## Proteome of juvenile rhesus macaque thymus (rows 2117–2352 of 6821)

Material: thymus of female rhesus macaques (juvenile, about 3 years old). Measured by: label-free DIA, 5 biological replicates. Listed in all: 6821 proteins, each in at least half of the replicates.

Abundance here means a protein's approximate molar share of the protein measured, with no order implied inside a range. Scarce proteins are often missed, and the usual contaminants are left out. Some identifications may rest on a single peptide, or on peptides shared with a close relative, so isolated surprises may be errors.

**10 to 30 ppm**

| gene or accession | protein |
| --- | --- |
| A0A0H4LDP9 | Immunglobulin light chain variable region |
| A0A0H4LDU5 | Immunglobulin light chain variable region |
| A0A1D5Q082 |  |
| A0A1D5Q2D7 |  |
| A0A1D5Q3M7 |  |
| A0A1D5Q4Y0 |  |
| A0A1D5Q7D1 |  |
| A0A1D5Q7V1 |  |
| A0A1D5QB80 |  |
| A0A1D5QF89 |  |
| A0A1D5QGF0 |  |
| A0A1D5QI80 |  |
| A0A1D5QJU5 |  |
| A0A1D5QMK8 |  |
| A0A1D5QMW6 |  |
| A0A1D5QN08 |  |
| A0A1D5QRS6 |  |
| A0A1D5QVM7 |  |
| A0A1D5QW71 |  |
| A0A1D5QXN2 |  |
| A0A1D5R7B1 |  |
| A0A1D5R999 |  |
| A0A1D5RD87 |  |
| A0A1D5RF19 |  |
| A0A1D5RGV1 |  |
| A0A1Z2TI00 | Immunglobulin light chain variable region |
| ABLIM1 | Actin binding LIM protein 1 |
| ABLIM2 | Actin binding LIM protein family member 2 |
| ACAP1 | Arf-GAP with coiled-coil, ANK repeat and PH domain-containing protein |
| ACTA1 | Actin, cytoplasmic 1 |
| ADO | 2-aminoethanethiol dioxygenase |
| ALAD | Delta-aminolevulinic acid dehydratase |
| AP2A2 | AP-2 complex subunit alpha |
| ARF6 | ADP-ribosylation factor 6 |
| ASF1B | Histone chaperone ASF1B |
| ASL | Argininosuccinate lyase |
| ATP1B3 | Sodium/potassium-transporting ATPase subunit beta |
| BCCIP | BRCA2 and CDKN1A interacting protein |
| BZW2 | eIF5-mimic protein 1 |
| C9 | Complement component C9 |
| CBL | E3 ubiquitin-protein ligase CBL |
| CD200 | OX-2 membrane glycoprotein |
| CDC73 | Parafibromin |
| CDK6 | cyclin-dependent kinase |
| CLINT1 | Clathrin interactor 1 |
| CMBL | Carboxymethylenebutenolidase homolog |
| CMC2 | COX assembly mitochondrial protein |
| CNN1 | Calponin |
| COPE | Coatomer subunit epsilon |
| COPS2 | COP9 signalosome complex subunit 2 |
| COPS3 | COP9 signalosome complex subunit 3 |
| COPS5 | COP9 signalosome complex subunit 5 |
| COPS6 | COP9 signalosome complex subunit 6 |
| COPS8 | COP9 signalosome complex subunit 8 |
| CRIP2 | Cysteine-rich protein 2 |
| CRK | Adapter molecule crk |
| CSDE1 | Cold shock domain-containing protein E1 |
| CTCF | Transcriptional repressor CTCF |
| CTDP1 | RNA polymerase II subunit A C-terminal domain phosphatase |
| CTNND1 | Catenin delta 1 |
| DDX18 | ATP-dependent RNA helicase |
| DDX19A | RNA helicase |
| DDX47 | Probable ATP-dependent RNA helicase DDX47 |
| DNAJB4 | DnaJ heat shock protein family (Hsp40) member B4 |
| DRG1 | Developmentally regulated GTP binding protein 1 |
| DRG2 | Developmentally-regulated GTP-binding protein 2 |
| EGK_04544 | Peptidyl-prolyl cis-trans isomerase |
| EGK_05339 | Polyribonucleotide nucleotidyltransferase 1, mitochondrial |
| EGK_05904 | Large ribosomal subunit protein bL21m |
| EGK_05987 | U4/U6.U5 tri-snRNP-associated 110 kDa protein |
| EGK_06290 | RRM domain-containing protein |
| EGK_08758 | Proteasome activator complex subunit 3 |
| EGK_09063 | Lysosomal alpha-glucosidase |
| EGK_09247 | Exosome complex component RRP43 |
| EGK_09570 | Rho-associated protein kinase 1 |
| EGK_09938 | Endophilin-A2 |
| EGK_10522 | Zinc finger protein 566 |
| EGK_12823 | Ubiquinone biosynthesis protein |
| EGK_12965 | AP-1 complex subunit gamma |
| EGK_14678 | Phostensin |
| EGK_14797 | Man1/Src1-like C-terminal domain-containing protein |
| EGK_15985 | DH domain-containing protein |
| EGK_16711 | Aminopeptidase |
| EGK_17651 | Pyruvate kinase |
| EGK_19405 | Nucleolar GTP-binding protein 1 |
| EGK_21164 | Ig-like domain-containing protein |
| EGK_21347 | Ig-like domain-containing protein |
| EIF2B1 | Translation initiation factor eIF2B subunit alpha |
| EMC6 | ER membrane protein complex subunit 6 |
| EPS15 | Epidermal growth factor receptor pathway substrate 15 |
| ERLIN2 | Erlin |
| EXOC4 | Exocyst complex component Sec8 |
| EXOSC6 | Exosome complex component MTR3 |
| F6R3N5 |  |
| F6RW81 |  |
| F7B2E3 |  |
| F7BNM4 |  |
| F7BS81 |  |
| F7FG46 | Thioredoxin domain-containing protein 12 |
| F7GXK2 |  |
| F7GZF7 |  |
| F7H5B5 |  |
| F7HQM6 |  |
| F7HTP1 |  |
| FAF2 | FAS-associated factor 2 |
| FAHD1 | Oxaloacetate tautomerase FAHD1, mitochondrial |
| FAM82A2 | Regulator of microtubule dynamics protein 3 |
| FLII | Protein flightless-1 homolog |
| FRG1 | Protein FRG1 |
| G7N397 |  |
| G7N5V3 |  |
| G7NA81 |  |
| GABARAPL2 | Gamma-aminobutyric acid receptor-associated protein-like 2 |
| GABPA | GA-binding protein alpha chain |
| GADD45GIP1 | Large ribosomal subunit protein mL64 |
| GATAD2B | GATA zinc finger domain containing 2B |
| GATM | Glycine amidinotransferase |
| GCDH | Glutaryl-CoA dehydrogenase, mitochondrial |
| GFUS | GDP-L-fucose synthase |
| GLA | Alpha-galactosidase |
| GMFB | Glia maturation factor |
| GMPPB | Mannose-1-phosphate guanylyltransferase catalytic subunit beta |
| GNG10 | Guanine nucleotide-binding protein subunit gamma |
| H9ENV5 |  |
| H9H523 | Ig-like domain-containing protein |
| HAUS6 | HAUS augmin like complex subunit 6 |
| HEBP1 | Heme-binding protein 1 |
| HNMT | Histamine N-methyltransferase |
| HPCAL1 | Hippocalcin-like protein 1 |
| HRSP12 | 2-iminobutanoate/2-iminopropanoate deaminase |
| HSPA1L | Heat shock 70 kDa protein 1-like |
| HSPB6 | Heat shock protein beta-6 |
| HSPB8 | Heat shock protein beta-8 |
| HTATSF1 | 17S U2 SnRNP complex component HTATSF1 |
| HUWE1 | E3 ubiquitin-protein ligase HUWE1 |
| IQGAP2 | IQ motif containing GTPase activating protein 2 |
| IQSEC1 | IQ motif and Sec7 domain ArfGEF 1 |
| IRF2BP2 | Interferon regulatory factor 2-binding protein 2 isoform B |
| ITGAE | Nuclear cap-binding protein subunit 3 |
| ITPR1 | Inositol 1,4,5-trisphosphate receptor |
| KIF2A | Kinesin-like protein |
| KPNA1 | Importin subunit alpha |
| KPNA3 | Importin subunit alpha |
| KRT7 | Keratin, type II cytoskeletal 7 |
| LAMTOR3 | Ragulator complex protein LAMTOR3 |
| LANCL2 | LanC-like protein 2 |
| LGALS3BP | Galectin-3-binding protein |
| LIG1 | DNA ligase |
| LNPK | Endoplasmic reticulum junction formation protein lunapark |
| LOC695047 | Regulator of solute carriers 1 |
| LOC706710 | Large ribosomal subunit protein mL62 |
| LOC714514 | Complement C3 |
| LOC717946 | U8 snoRNA-decapping enzyme |
| LRBA | Lipopolysaccharide-responsive and beige-like anchor protein |
| LXN | Latexin |
| Mamu-DPB | HLA class II histocompatibility antigen, DP beta 1 chain |
| MAN2B2 | Alpha-mannosidase |
| MFAP1 | Microfibril associated protein 1 |
| MSH2 | DNA mismatch repair protein |
| NAT10 | RNA cytidine acetyltransferase |
| NDRG1 | N-myc downstream regulated 1 |
| NDUFB1 | NADH dehydrogenase [ubiquinone] 1 beta subcomplex subunit 1 |
| NDUFV3 | NADH:ubiquinone oxidoreductase subunit V3 |
| NFKB1 | Nuclear factor NF-kappa-B p105 subunit |
| NMT1 | Glycylpeptide N-tetradecanoyltransferase |
| NOP2 | Nucleolar protein 1 |
| NPTN | Neuroplastin |
| NUDT16L1 | Tudor-interacting repair regulator protein |
| NUDT2 | Bis(5'-nucleosyl)-tetraphosphatase [asymmetrical] |
| NUDT4 | diphosphoinositol-polyphosphate diphosphatase |
| ORC6 | Origin recognition complex subunit 6 |
| PACSIN2 | ADP ribosylation factor GTPase activating protein 3 |
| PBX2 | PBX homeobox 2 |
| PDLIM5 | PDZ and LIM domain 5 |
| PDLIM7 | PDZ and LIM domain protein 7 |
| PDS5B | PDS5 cohesin associated factor B |
| PFKL | ATP-dependent 6-phosphofructokinase |
| PIP4K2A | Phosphatidylinositol 5-phosphate 4-kinase type-2 alpha |
| PLBD1 | Phospholipase B-like |
| PLBD2 | Phospholipase B-like |
| PLCD1 | Phosphoinositide phospholipase C |
| PLGRKT | Plasminogen receptor with a C-terminal lysine |
| POLR2D | DNA-directed RNA polymerase II subunit RPB4 |
| POLR2H | DNA-directed RNA polymerases I, II, and III subunit RPABC3 |
| POLR2L | DNA-directed RNA polymerases I, II, and III subunit RPABC5 |
| PPP4C | Serine/threonine-protein phosphatase |
| PPP5C | Serine/threonine-protein phosphatase |
| PRCP | Lysosomal Pro-X carboxypeptidase |
| PRPF38A | Pre-mRNA-splicing factor 38A |
| PTCD2 | Pentatricopeptide repeat-containing protein 2, mitochondrial |
| PTP4A2 | protein-tyrosine-phosphatase |
| PTPN7 | protein-tyrosine-phosphatase |
| RAB43 | Pre-mRNA-splicing factor ISY1 homolog |
| RAD50 | DNA repair protein RAD50 |
| RAP2B | Ras-related protein Rap-2 |
| RCOR1 | REST corepressor 1 |
| RNASE3 | Eosinophil cationic protein |
| RPL28 | Large ribosomal subunit protein eL28 |
| RPS6KA3 | Ribosomal protein S6 kinase |
| RRBP1 | Ribosome-binding protein 1 |
| RRM2 | Ribonucleoside-diphosphate reductase subunit M2 |
| SBF1 | SET binding factor 1 |
| SCCPDH | Saccharopine dehydrogenase-like oxidoreductase |
| SEC23IP | SEC23-interacting protein |
| SIGLEC1 | Sialoadhesin |
| SIN3A | Paired amphipathic helix protein Sin3a |
| SLC16A7 | Monocarboxylate transporter 2 |
| SNX27 | Sorting nexin-27 |
| STAT3 | Signal transducer and activator of transcription |
| STT3B | Dolichyl-diphosphooligosaccharide--protein glycosyltransferase subunit STT3B |
| TBCD | Tubulin-specific chaperone D |
| TCF12 | Transcription factor 12 |
| TLE3 | Transducin-like enhancer protein 3 isoform c |
| TLR3 | Toll-like receptor 3 |
| TM9SF4 | Transmembrane 9 superfamily member |
| TMEM198 | Transmembrane protein 198 |
| TNS3 | Tensin 3 |
| TP53BP1 | TP53-binding protein 1 |
| TRIM14 | RING-type E3 ubiquitin transferase |
| TRIM21 | E3 ubiquitin-protein ligase TRIM21 |
| TRMT11 | tRNA (guanine(10)-N(2))-methyltransferase TRMT11 |
| TRNT1 | CCA tRNA nucleotidyltransferase 1, mitochondrial |
| TSFM | Elongation factor Ts, mitochondrial |
| TWF1 | Twinfilin-1 |
| UBE2L6 | E2 ubiquitin-conjugating enzyme |
| UBFD1 | Ubiquitin domain-containing protein UBFD1 |
| UBXN7 | UBX domain-containing protein 7 |
| UFL1 | E3 UFM1-protein ligase 1 |
| UFM1 | Ubiquitin-fold modifier 1 |
| VASP | Vasodilator stimulated phosphoprotein |
| VAV1 | Proto-oncogene vav |
| VWF | von Willebrand factor |
| WDR5 | WD repeat domain 5 |
| WFS1 | Wolframin |
| WRNIP1 | ATPase WRNIP1 |
| ZFAND1 | Zinc finger AN1-type containing 1 |